== Gallus gallus SPG20 (MIT domain-containing protein) [A0A3Q2UGU7] ==

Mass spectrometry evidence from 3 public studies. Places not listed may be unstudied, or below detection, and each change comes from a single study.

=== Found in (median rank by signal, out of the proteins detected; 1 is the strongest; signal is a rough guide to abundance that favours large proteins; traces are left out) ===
  DT40 cells: #3200 of 6100 (1 study)
  bursa of Fabricius (Gallus gallus with Reticuloendotheliosis virus): #3400 of 5600 (1 study)

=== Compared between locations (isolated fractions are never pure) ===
  Gallus gallus embryo cells; migrasomes (collagen) vs cell body: 2.7x lower (n=3)
  Gallus gallus embryo cells; migrasomes (trypsin) vs cell body: 2.3x lower (n=2)